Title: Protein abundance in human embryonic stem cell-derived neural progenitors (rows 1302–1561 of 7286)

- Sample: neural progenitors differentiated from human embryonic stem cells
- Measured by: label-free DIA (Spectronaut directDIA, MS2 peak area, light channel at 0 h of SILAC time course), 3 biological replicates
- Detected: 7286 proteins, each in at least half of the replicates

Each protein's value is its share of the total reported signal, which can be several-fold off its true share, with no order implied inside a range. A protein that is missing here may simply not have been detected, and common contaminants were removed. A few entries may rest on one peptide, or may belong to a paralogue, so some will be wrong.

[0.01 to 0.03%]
{"gene": "AASDHPPT", "accession": "Q9NRN7", "protein_name": "L-aminoadipate-semialdehyde dehydrogenase-phosphopantetheinyl transferase"}
{"gene": "ABRACL", "accession": "Q9P1F3", "protein_name": "Costars family protein ABRACL"}
{"gene": "ACADVL", "accession": "P49748", "protein_name": "Very long-chain specific acyl-CoA dehydrogenase, mitochondrial"}
{"gene": "ACTR3B", "accession": "Q9P1U1", "protein_name": "Actin-related protein 3B"}
{"gene": "ADK", "accession": "P55263", "protein_name": "Adenosine kinase"}
{"gene": "AFDN", "accession": "P55196", "protein_name": "Afadin"}
{"gene": "AHCYL1", "accession": "O43865", "protein_name": "S-adenosylhomocysteine hydrolase-like protein 1"}
{"gene": "AIMP1", "accession": "Q12904", "protein_name": "Aminoacyl tRNA synthase complex-interacting multifunctional protein 1"}
{"gene": "AK1", "accession": "P00568", "protein_name": "Adenylate kinase isoenzyme 1"}
{"gene": "ALDH6A1", "accession": "Q02252", "protein_name": "Methylmalonate-semialdehyde/malonate-semialdehyde dehydrogenase [acylating], mitochondrial"}
{"gene": "ALDOC", "accession": "P09972", "protein_name": "Fructose-bisphosphate aldolase C"}
{"gene": "AP2A2", "accession": "O94973", "protein_name": "AP-2 complex subunit alpha-2"}
{"gene": "ARID1A", "accession": "O14497", "protein_name": "AT-rich interactive domain-containing protein 1A"}
{"gene": "ARL2", "accession": "P36404", "protein_name": "ADP-ribosylation factor-like protein 2"}
{"gene": "ARL8A", "accession": "Q96BM9", "protein_name": "ADP-ribosylation factor-like protein 8A"}
{"gene": "ARPC5", "accession": "O15511", "protein_name": "Actin-related protein 2/3 complex subunit 5"}
{"gene": "ASF1B", "accession": "Q9NVP2", "protein_name": "Histone chaperone ASF1B"}
{"gene": "ASPH", "accession": "Q12797", "protein_name": "Aspartyl/asparaginyl beta-hydroxylase"}
{"gene": "ATM", "accession": "Q13315", "protein_name": "Serine-protein kinase ATM"}
{"gene": "ATP6V1E1", "accession": "P36543", "protein_name": "V-type proton ATPase subunit E 1"}
{"gene": "ATRX", "accession": "P46100", "protein_name": "Transcriptional regulator ATRX"}
{"gene": "BCAS2", "accession": "O75934", "protein_name": "Pre-mRNA-splicing factor SPF27"}
{"gene": "BCCIP", "accession": "Q9P287", "protein_name": "BRCA2 and CDKN1A-interacting protein"}
{"gene": "BCL7A", "accession": "Q4VC05", "protein_name": "B-cell CLL/lymphoma 7 protein family member A"}
{"gene": "BLVRA", "accession": "P53004", "protein_name": "Biliverdin reductase A"}
{"gene": "BMS1", "accession": "Q14692", "protein_name": "Ribosome biogenesis protein BMS1 homolog"}
{"gene": "BOLA2", "accession": "Q9H3K6", "protein_name": "BolA-like protein 2"}
{"gene": "BUD31", "accession": "P41223", "protein_name": "Protein BUD31 homolog"}
{"gene": "BYSL", "accession": "Q13895", "protein_name": "Bystin"}
{"gene": "CAPN1", "accession": "P07384", "protein_name": "Calpain-1 catalytic subunit"}
{"gene": "CAPNS2", "accession": "Q96L46", "protein_name": "Calpain small subunit 2"}
{"gene": "CASP3", "accession": "P42574", "protein_name": "Caspase-3"}
{"gene": "CD2BP2", "accession": "O95400", "protein_name": "CD2 antigen cytoplasmic tail-binding protein 2"}
{"gene": "CD47", "accession": "Q08722", "protein_name": "Leukocyte surface antigen CD47"}
{"gene": "CDC34", "accession": "P49427", "protein_name": "Ubiquitin-conjugating enzyme E2 R1"}
{"gene": "CDC73", "accession": "Q6P1J9", "protein_name": "Parafibromin"}
{"gene": "CDH2", "accession": "P19022", "protein_name": "Cadherin-2"}
{"gene": "CDK11B", "accession": "P21127", "protein_name": "Cyclin-dependent kinase 11B"}
{"gene": "CHAMP1", "accession": "Q96JM3", "protein_name": "Chromosome alignment-maintaining phosphoprotein 1"}
{"gene": "CHMP1B", "accession": "Q7LBR1", "protein_name": "Charged multivesicular body protein 1b"}
{"gene": "CHMP4B", "accession": "Q9H444", "protein_name": "Charged multivesicular body protein 4b"}
{"gene": "CLASP1", "accession": "Q7Z460", "protein_name": "CLIP-associating protein 1"}
{"gene": "CLINT1", "accession": "Q14677", "protein_name": "Clathrin interactor 1"}
{"gene": "CNOT1", "accession": "A5YKK6", "protein_name": "CCR4-NOT transcription complex subunit 1"}
{"gene": "COPG1", "accession": "Q9Y678", "protein_name": "Coatomer subunit gamma-1"}
{"gene": "COPS2", "accession": "P61201", "protein_name": "COP9 signalosome complex subunit 2"}
{"gene": "COPS8", "accession": "Q99627", "protein_name": "COP9 signalosome complex subunit 8"}
{"gene": "CORO1B", "accession": "Q9BR76", "protein_name": "Coronin-1B"}
{"gene": "COX5A", "accession": "P20674", "protein_name": "Cytochrome c oxidase subunit 5A, mitochondrial"}
{"gene": "COX7C", "accession": "P15954", "protein_name": "Cytochrome c oxidase subunit 7C, mitochondrial"}
{"gene": "CPSF1", "accession": "Q10570", "protein_name": "Cleavage and polyadenylation specificity factor subunit 1"}
{"gene": "CSTF1", "accession": "Q05048", "protein_name": "Cleavage stimulation factor subunit 1"}
{"gene": "CSTF3", "accession": "Q12996", "protein_name": "Cleavage stimulation factor subunit 3"}
{"gene": "CUL1", "accession": "Q13616", "protein_name": "Cullin-1"}
{"gene": "CUL3", "accession": "Q13618", "protein_name": "Cullin-3"}
{"gene": "CUL4B", "accession": "Q13620", "protein_name": "Cullin-4B"}
{"gene": "CXADR", "accession": "P78310", "protein_name": "Coxsackievirus and adenovirus receptor"}
{"gene": "CYP51A1", "accession": "Q16850", "protein_name": "Lanosterol 14-alpha demethylase"}
{"gene": "CYRIB", "accession": "Q9NUQ9", "protein_name": "CYFIP-related Rac1 interactor B"}
{"gene": "DCTN1", "accession": "Q14203", "protein_name": "Dynactin subunit 1"}
{"gene": "DCTN3", "accession": "O75935", "protein_name": "Dynactin subunit 3"}
{"gene": "DDI2", "accession": "Q5TDH0", "protein_name": "Protein DDI1 homolog 2"}
{"gene": "DDX39A", "accession": "O00148", "protein_name": "ATP-dependent RNA helicase DDX39A"}
{"gene": "DNAJB1", "accession": "P25685", "protein_name": "DnaJ homolog subfamily B member 1"}
{"gene": "DNAJC13", "accession": "O75165", "protein_name": "DnaJ homolog subfamily C member 13"}
{"gene": "DPF2", "accession": "Q92785", "protein_name": "Zinc finger protein ubi-d4"}
{"gene": "DPY30", "accession": "Q9C005", "protein_name": "Protein dpy-30 homolog"}
{"gene": "DRG1", "accession": "Q9Y295", "protein_name": "Developmentally-regulated GTP-binding protein 1"}
{"gene": "DSP", "accession": "P15924", "protein_name": "Desmoplakin"}
{"gene": "DUT", "accession": "P33316", "protein_name": "Deoxyuridine 5'-triphosphate nucleotidohydrolase, mitochondrial"}
{"gene": "DYNLL2", "accession": "Q96FJ2", "protein_name": "Dynein light chain 2, cytoplasmic"}
{"gene": "EBNA1BP2", "accession": "Q99848", "protein_name": "Probable rRNA-processing protein EBP2"}
{"gene": "ECI1", "accession": "P42126", "protein_name": "Enoyl-CoA delta isomerase 1, mitochondrial"}
{"gene": "EIF1", "accession": "P41567", "protein_name": "Eukaryotic translation initiation factor 1"}
{"gene": "ELOC", "accession": "Q15369", "protein_name": "Elongin-C"}
{"gene": "EMG1", "accession": "Q92979", "protein_name": "Ribosomal RNA small subunit methyltransferase NEP1"}
{"gene": "EML4", "accession": "Q9HC35", "protein_name": "Echinoderm microtubule-associated protein-like 4"}
{"gene": "EPB41L5", "accession": "Q9HCM4", "protein_name": "Band 4.1-like protein 5"}
{"gene": "ERLIN2", "accession": "O94905", "protein_name": "Erlin-2"}
{"gene": "ETFA", "accession": "P13804", "protein_name": "Electron transfer flavoprotein subunit alpha, mitochondrial"}
{"gene": "EXOSC10", "accession": "Q01780", "protein_name": "Exosome complex component 10"}
{"gene": "EXOSC6", "accession": "Q5RKV6", "protein_name": "Exosome complex component MTR3"}
{"gene": "GFPT1", "accession": "Q06210", "protein_name": "Glutamine--fructose-6-phosphate aminotransferase [isomerizing] 1"}
{"gene": "GLDC", "accession": "P23378", "protein_name": "Glycine dehydrogenase (decarboxylating), mitochondrial"}
{"gene": "GMFB", "accession": "P60983", "protein_name": "Glia maturation factor beta"}
{"gene": "GMFG", "accession": "O60234", "protein_name": "Glia maturation factor gamma"}
{"gene": "GNL3", "accession": "Q9BVP2", "protein_name": "Guanine nucleotide-binding protein-like 3"}
{"gene": "GRHPR", "accession": "Q9UBQ7", "protein_name": "Glyoxylate reductase/hydroxypyruvate reductase"}
{"gene": "GRPEL1", "accession": "Q9HAV7", "protein_name": "GrpE protein homolog 1, mitochondrial"}
{"gene": "GSTM1", "accession": "P09488", "protein_name": "Glutathione S-transferase Mu 1"}
{"gene": "GTF2F2", "accession": "P13984", "protein_name": "General transcription factor IIF subunit 2"}
{"gene": "GTPBP4", "accession": "Q9BZE4", "protein_name": "GTP-binding protein 4"}
{"gene": "HDAC6", "accession": "Q9UBN7", "protein_name": "Protein deacetylase HDAC6"}
{"gene": "HELLS", "accession": "Q9NRZ9", "protein_name": "Lymphoid-specific helicase"}
{"gene": "HPRT1", "accession": "P00492", "protein_name": "Hypoxanthine-guanine phosphoribosyltransferase"}
{"gene": "HSD17B12", "accession": "Q53GQ0", "protein_name": "Very-long-chain 3-oxoacyl-CoA reductase"}
{"gene": "HSDL1", "accession": "Q3SXM5", "protein_name": "Inactive hydroxysteroid dehydrogenase-like protein 1"}
{"gene": "HSP90AB4P", "accession": "Q58FF6", "protein_name": "Putative heat shock protein HSP 90-beta 4"}
{"gene": "IGF2R", "accession": "P11717", "protein_name": "Cation-independent mannose-6-phosphate receptor"}
{"gene": "ILKAP", "accession": "Q9H0C8", "protein_name": "Integrin-linked kinase-associated serine/threonine phosphatase 2C"}
{"gene": "INTS12", "accession": "Q96CB8", "protein_name": "Integrator complex subunit 12"}
{"gene": "IQGAP1", "accession": "P46940", "protein_name": "Ras GTPase-activating-like protein IQGAP1"}
{"gene": "IRGQ", "accession": "Q8WZA9", "protein_name": "Immunity-related GTPase family Q protein"}
{"gene": "KCTD15", "accession": "Q96SI1", "protein_name": "BTB/POZ domain-containing protein KCTD15"}
{"gene": "KDM1A", "accession": "O60341", "protein_name": "Lysine-specific histone demethylase 1A"}
{"gene": "KLC1", "accession": "Q07866", "protein_name": "Kinesin light chain 1"}
{"gene": "KLC2", "accession": "Q9H0B6", "protein_name": "Kinesin light chain 2"}
{"gene": "KLC4", "accession": "Q9NSK0", "protein_name": "Kinesin light chain 4"}
{"gene": "KYAT3", "accession": "Q6YP21", "protein_name": "Kynurenine--oxoglutarate transaminase 3"}
{"gene": "LARS2", "accession": "Q15031", "protein_name": "Leucine--tRNA ligase, mitochondrial"}
{"gene": "LIG1", "accession": "P18858", "protein_name": "DNA ligase 1"}
{"gene": "LLGL1", "accession": "Q15334", "protein_name": "Lethal(2) giant larvae protein homolog 1"}
{"gene": "LRP1", "accession": "Q07954", "protein_name": "Prolow-density lipoprotein receptor-related protein 1"}
{"gene": "LRRC40", "accession": "Q9H9A6", "protein_name": "Leucine-rich repeat-containing protein 40"}
{"gene": "LSM12", "accession": "Q3MHD2", "protein_name": "Protein LSM12"}
{"gene": "LUC7L3", "accession": "O95232", "protein_name": "Luc7-like protein 3"}
{"gene": "MAGED2", "accession": "Q9UNF1", "protein_name": "Melanoma-associated antigen D2"}
{"gene": "MAP2K1", "accession": "Q02750", "protein_name": "Dual specificity mitogen-activated protein kinase kinase 1"}
{"gene": "MAP4K4", "accession": "O95819", "protein_name": "Mitogen-activated protein kinase kinase kinase kinase 4"}
{"gene": "MAPRE3", "accession": "Q9UPY8", "protein_name": "Microtubule-associated protein RP/EB family member 3"}
{"gene": "MESD", "accession": "Q14696", "protein_name": "LRP chaperone MESD"}
{"gene": "MGST1", "accession": "P10620", "protein_name": "Microsomal glutathione S-transferase 1"}
{"gene": "MGST2", "accession": "Q99735", "protein_name": "Microsomal glutathione S-transferase 2"}
{"gene": "MOB1A", "accession": "Q9H8S9", "protein_name": "MOB kinase activator 1A"}
{"gene": "MRPL17", "accession": "Q9NRX2", "protein_name": "Large ribosomal subunit protein bL17m"}
{"gene": "MRPL37", "accession": "Q9BZE1", "protein_name": "Large ribosomal subunit protein mL37"}
{"gene": "MTA1", "accession": "Q13330", "protein_name": "Metastasis-associated protein MTA1"}
{"gene": "MTAP", "accession": "Q13126", "protein_name": "S-methyl-5'-thioadenosine phosphorylase"}
{"gene": "MTHFD1L", "accession": "Q6UB35", "protein_name": "Monofunctional C1-tetrahydrofolate synthase, mitochondrial"}
{"gene": "MTREX", "accession": "P42285", "protein_name": "Exosome RNA helicase MTR4"}
{"gene": "MYDGF", "accession": "Q969H8", "protein_name": "Myeloid-derived growth factor"}
{"gene": "NAPA", "accession": "P54920", "protein_name": "Alpha-soluble NSF attachment protein"}
{"gene": "NAT10", "accession": "Q9H0A0", "protein_name": "RNA cytidine acetyltransferase"}
{"gene": "NCAPD2", "accession": "Q15021", "protein_name": "Condensin complex subunit 1"}
{"gene": "NCBP1", "accession": "Q09161", "protein_name": "Nuclear cap-binding protein subunit 1"}
{"gene": "NCKAP1", "accession": "Q9Y2A7", "protein_name": "Nck-associated protein 1"}
{"gene": "NCOA5", "accession": "Q9HCD5", "protein_name": "Nuclear receptor coactivator 5"}
{"gene": "NCSTN", "accession": "Q92542", "protein_name": "Nicastrin"}
{"gene": "NDUFB10", "accession": "O96000", "protein_name": "NADH dehydrogenase [ubiquinone] 1 beta subcomplex subunit 10"}
{"gene": "NDUFB11", "accession": "Q9NX14", "protein_name": "NADH dehydrogenase [ubiquinone] 1 beta subcomplex subunit 11, mitochondrial"}
{"gene": "NDUFS1", "accession": "P28331", "protein_name": "NADH-ubiquinone oxidoreductase 75 kDa subunit, mitochondrial"}
{"gene": "NDUFS2", "accession": "O75306", "protein_name": "NADH dehydrogenase [ubiquinone] iron-sulfur protein 2, mitochondrial"}
{"gene": "NHERF1", "accession": "O14745", "protein_name": "Na(+)/H(+) exchange regulatory cofactor NHE-RF1"}
{"gene": "NHP2", "accession": "Q9NX24", "protein_name": "H/ACA ribonucleoprotein complex subunit 2"}
{"gene": "NR2F2", "accession": "P24468", "protein_name": "COUP transcription factor 2"}
{"gene": "NSUN2", "accession": "Q08J23", "protein_name": "RNA cytosine C(5)-methyltransferase NSUN2"}
{"gene": "NTMT1", "accession": "Q9BV86", "protein_name": "N-terminal Xaa-Pro-Lys N-methyltransferase 1"}
{"gene": "NUDCD1", "accession": "Q96RS6", "protein_name": "NudC domain-containing protein 1"}
{"gene": "NUP98", "accession": "P52948", "protein_name": "Nuclear pore complex protein Nup98-Nup96"}
{"gene": "NXN", "accession": "Q6DKJ4", "protein_name": "Nucleoredoxin"}
{"gene": "PAIP1", "accession": "Q9H074", "protein_name": "Polyadenylate-binding protein-interacting protein 1"}
{"gene": "PALM2AKAP2", "accession": "Q9Y2D5", "protein_name": "PALM2-AKAP2 fusion protein"}
{"gene": "PANK4", "accession": "Q9NVE7", "protein_name": "4'-phosphopantetheine phosphatase"}
{"gene": "PAPOLA", "accession": "P51003", "protein_name": "Poly(A) polymerase alpha"}
{"gene": "PBDC1", "accession": "Q9BVG4", "protein_name": "Protein PBDC1"}
{"gene": "PCMT1", "accession": "P22061", "protein_name": "Protein-L-isoaspartate(D-aspartate) O-methyltransferase"}
{"gene": "PDS5B", "accession": "Q9NTI5", "protein_name": "Sister chromatid cohesion protein PDS5 homolog B"}
{"gene": "PELP1", "accession": "Q8IZL8", "protein_name": "Proline-, glutamic acid- and leucine-rich protein 1"}
{"gene": "PEPD", "accession": "P12955", "protein_name": "Xaa-Pro dipeptidase"}
{"gene": "PES1", "accession": "O00541", "protein_name": "Pescadillo homolog"}
{"gene": "PGM1", "accession": "P36871", "protein_name": "Phosphoglucomutase-1"}
{"gene": "PGP", "accession": "A6NDG6", "protein_name": "Glycerol-3-phosphate phosphatase"}
{"gene": "PHIP", "accession": "Q8WWQ0", "protein_name": "PH-interacting protein"}
{"gene": "PIN4", "accession": "Q9Y237", "protein_name": "Peptidyl-prolyl cis-trans isomerase NIMA-interacting 4"}
{"gene": "PKLR", "accession": "P30613", "protein_name": "Pyruvate kinase PKLR"}
{"gene": "PLBD2", "accession": "Q8NHP8", "protein_name": "Putative phospholipase B-like 2"}
{"gene": "PLEKHG3", "accession": "A1L390", "protein_name": "Pleckstrin homology domain-containing family G member 3"}
{"gene": "PLRG1", "accession": "O43660", "protein_name": "Pleiotropic regulator 1"}
{"gene": "PMVK", "accession": "Q15126", "protein_name": "Phosphomevalonate kinase"}
{"gene": "POLDIP3", "accession": "Q9BY77", "protein_name": "Polymerase delta-interacting protein 3"}
{"gene": "POLR1A", "accession": "O95602", "protein_name": "DNA-directed RNA polymerase I subunit RPA1"}
{"gene": "POLR2B", "accession": "P30876", "protein_name": "DNA-directed RNA polymerase II subunit RPB2"}
{"gene": "POLR2C", "accession": "P19387", "protein_name": "DNA-directed RNA polymerase II subunit RPB3"}
{"gene": "POLR2F", "accession": "P61218", "protein_name": "DNA-directed RNA polymerases I, II, and III subunit RPABC2"}
{"gene": "PPA2", "accession": "Q9H2U2", "protein_name": "Inorganic pyrophosphatase 2, mitochondrial"}
{"gene": "PPID", "accession": "Q08752", "protein_name": "Peptidyl-prolyl cis-trans isomerase D"}
{"gene": "PPP1R12A", "accession": "O14974", "protein_name": "Protein phosphatase 1 regulatory subunit 12A"}
{"gene": "PPP1R7", "accession": "Q15435", "protein_name": "Protein phosphatase 1 regulatory subunit 7"}
{"gene": "PPP4C", "accession": "P60510", "protein_name": "Serine/threonine-protein phosphatase 4 catalytic subunit"}
{"gene": "PPP4R3A", "accession": "Q6IN85", "protein_name": "Serine/threonine-protein phosphatase 4 regulatory subunit 3A"}
{"gene": "PRIM2", "accession": "P49643", "protein_name": "DNA primase large subunit"}
{"gene": "PRKRA", "accession": "O75569", "protein_name": "Interferon-inducible double-stranded RNA-dependent protein kinase activator A"}
{"gene": "PRPF39", "accession": "Q86UA1", "protein_name": "Pre-mRNA-processing factor 39"}
{"gene": "PRPSAP2", "accession": "O60256", "protein_name": "Phosphoribosyl pyrophosphate synthase-associated protein 2"}
{"gene": "PSMD12", "accession": "O00232", "protein_name": "26S proteasome non-ATPase regulatory subunit 12"}
{"gene": "PSMD9", "accession": "O00233", "protein_name": "26S proteasome non-ATPase regulatory subunit 9"}
{"gene": "PSMG1", "accession": "O95456", "protein_name": "Proteasome assembly chaperone 1"}
{"gene": "PSPH", "accession": "P78330", "protein_name": "Phosphoserine phosphatase"}
{"gene": "PUDP", "accession": "Q08623", "protein_name": "Pseudouridine-5'-phosphatase"}
{"gene": "PYM1", "accession": "Q9BRP8", "protein_name": "Partner of Y14 and mago"}
{"gene": "RAB18", "accession": "Q9NP72", "protein_name": "Ras-related protein Rab-18"}
{"gene": "RAB21", "accession": "Q9UL25", "protein_name": "Ras-related protein Rab-21"}
{"gene": "RAB5C", "accession": "P51148", "protein_name": "Ras-related protein Rab-5C"}
{"gene": "RABL6", "accession": "Q3YEC7", "protein_name": "Rab-like protein 6"}
{"gene": "RAD50", "accession": "Q92878", "protein_name": "DNA repair protein RAD50"}
{"gene": "RAVER1", "accession": "Q8IY67", "protein_name": "Ribonucleoprotein PTB-binding 1"}
{"gene": "RBM10", "accession": "P98175", "protein_name": "RNA-binding protein 10"}
{"gene": "RBM17", "accession": "Q96I25", "protein_name": "Splicing factor 45"}
{"gene": "RBM22", "accession": "Q9NW64", "protein_name": "Pre-mRNA-splicing factor RBM22"}
{"gene": "RECQL", "accession": "P46063", "protein_name": "ATP-dependent DNA helicase Q1"}
{"gene": "RFC3", "accession": "P40938", "protein_name": "Replication factor C subunit 3"}
{"gene": "RNMT", "accession": "O43148", "protein_name": "mRNA cap guanine-N(7) methyltransferase"}
{"gene": "RNPEP", "accession": "Q9H4A4", "protein_name": "Aminopeptidase B"}
{"gene": "RO60", "accession": "P10155", "protein_name": "RNA-binding protein RO60"}
{"gene": "ROMO1", "accession": "P60602", "protein_name": "Reactive oxygen species modulator 1"}
{"gene": "RPS24", "accession": "P62847", "protein_name": "Small ribosomal subunit protein eS24"}
{"gene": "RPS6KA3", "accession": "P51812", "protein_name": "Ribosomal protein S6 kinase alpha-3"}
{"gene": "RRM2", "accession": "P31350", "protein_name": "Ribonucleoside-diphosphate reductase subunit M2"}
{"gene": "RRP12", "accession": "Q5JTH9", "protein_name": "RRP12-like protein"}
{"gene": "RRP9", "accession": "O43818", "protein_name": "U3 small nucleolar RNA-interacting protein 2"}
{"gene": "RSU1", "accession": "Q15404", "protein_name": "Ras suppressor protein 1"}
{"gene": "S100A13", "accession": "Q99584", "protein_name": "Protein S100-A13"}
{"gene": "SALL4", "accession": "Q9UJQ4", "protein_name": "Sal-like protein 4"}
{"gene": "SAMM50", "accession": "Q9Y512", "protein_name": "Sorting and assembly machinery component 50 homolog"}
{"gene": "SBDS", "accession": "Q9Y3A5", "protein_name": "Ribosome maturation protein SBDS"}
{"gene": "SDHA", "accession": "P31040", "protein_name": "Succinate dehydrogenase [ubiquinone] flavoprotein subunit, mitochondrial"}
{"gene": "SEC13", "accession": "P55735", "protein_name": "Protein SEC13 homolog"}
{"gene": "SEC22B", "accession": "O75396", "protein_name": "Vesicle-trafficking protein SEC22b"}
{"gene": "SEC24C", "accession": "P53992", "protein_name": "Protein transport protein Sec24C"}
{"gene": "SEPHS1", "accession": "P49903", "protein_name": "Selenide, water dikinase 1"}
{"gene": "SERF2", "accession": "P84101", "protein_name": "Small EDRK-rich factor 2"}
{"gene": "SFRP2", "accession": "Q96HF1", "protein_name": "Secreted frizzled-related protein 2"}
{"gene": "SLC25A15", "accession": "Q9Y619", "protein_name": "Mitochondrial ornithine transporter 1"}
{"gene": "SLC25A24", "accession": "Q6NUK1", "protein_name": "Mitochondrial adenyl nucleotide antiporter SLC25A24"}
{"gene": "SMARCB1", "accession": "Q12824", "protein_name": "SWI/SNF-related matrix-associated actin-dependent regulator of chromatin subfamily B member 1"}
{"gene": "SMARCD1", "accession": "Q96GM5", "protein_name": "SWI/SNF-related matrix-associated actin-dependent regulator of chromatin subfamily D member 1"}
{"gene": "SMARCE1", "accession": "Q969G3", "protein_name": "SWI/SNF-related matrix-associated actin-dependent regulator of chromatin subfamily E member 1"}
{"gene": "SMU1", "accession": "Q2TAY7", "protein_name": "WD40 repeat-containing protein SMU1"}
{"gene": "SOD2", "accession": "P04179", "protein_name": "Superoxide dismutase [Mn], mitochondrial"}
{"gene": "SPAG9", "accession": "O60271", "protein_name": "C-Jun-amino-terminal kinase-interacting protein 4"}
{"gene": "SPCS3", "accession": "P61009", "protein_name": "Signal peptidase complex subunit 3"}
{"gene": "SRRM1", "accession": "Q8IYB3", "protein_name": "Serine/arginine repetitive matrix protein 1"}
{"gene": "STK24", "accession": "Q9Y6E0", "protein_name": "Serine/threonine-protein kinase 24"}
{"gene": "SUPT5H", "accession": "O00267", "protein_name": "Transcription elongation factor SPT5"}
{"gene": "TARS3", "accession": "A2RTX5", "protein_name": "Threonine--tRNA ligase 2, cytoplasmic"}
{"gene": "THUMPD1", "accession": "Q9NXG2", "protein_name": "THUMP domain-containing protein 1"}
{"gene": "TMEM33", "accession": "P57088", "protein_name": "Transmembrane protein 33"}
{"gene": "TMEM43", "accession": "Q9BTV4", "protein_name": "Transmembrane protein 43"}
{"gene": "TMOD3", "accession": "Q9NYL9", "protein_name": "Tropomodulin-3"}
{"gene": "TOMM20", "accession": "Q15388", "protein_name": "Mitochondrial import receptor subunit TOM20 homolog"}
{"gene": "TOMM40", "accession": "O96008", "protein_name": "Mitochondrial import receptor subunit TOM40 homolog"}
{"gene": "TPD52L2", "accession": "O43399", "protein_name": "Tumor protein D54"}
{"gene": "TRA2A", "accession": "Q13595", "protein_name": "Transformer-2 protein homolog alpha"}
{"gene": "TRAP1", "accession": "Q12931", "protein_name": "Heat shock protein 75 kDa, mitochondrial"}
{"gene": "TRAPPC3", "accession": "O43617", "protein_name": "Trafficking protein particle complex subunit 3"}
{"gene": "TSPAN6", "accession": "O43657", "protein_name": "Tetraspanin-6"}
{"gene": "TTC1", "accession": "Q99614", "protein_name": "Tetratricopeptide repeat protein 1"}
{"gene": "TXLNA", "accession": "P40222", "protein_name": "Alpha-taxilin"}
{"gene": "UBE2E2", "accession": "Q96LR5", "protein_name": "Ubiquitin-conjugating enzyme E2 E2"}
{"gene": "UBXN7", "accession": "O94888", "protein_name": "UBX domain-containing protein 7"}
{"gene": "UFD1", "accession": "Q92890", "protein_name": "Ubiquitin recognition factor in ER-associated degradation protein 1"}
{"gene": "UFM1", "accession": "P61960", "protein_name": "Ubiquitin-fold modifier 1"}
{"gene": "UPF1", "accession": "Q92900", "protein_name": "Regulator of nonsense transcripts 1"}
{"gene": "WDR5", "accession": "P61964", "protein_name": "WD repeat-containing protein 5"}
{"gene": "XPO7", "accession": "Q9UIA9", "protein_name": "Exportin-7"}
{"gene": "XPOT", "accession": "O43592", "protein_name": "Exportin-T"}
{"gene": "XRCC1", "accession": "P18887", "protein_name": "DNA repair protein XRCC1"}
{"gene": "ZC3H15", "accession": "Q8WU90", "protein_name": "Zinc finger CCCH domain-containing protein 15"}
{"gene": "ZNF326", "accession": "Q5BKZ1", "protein_name": "DBIRD complex subunit ZNF326"}
{"gene": "ZNF512", "accession": "Q96ME7", "protein_name": "Zinc finger protein 512"}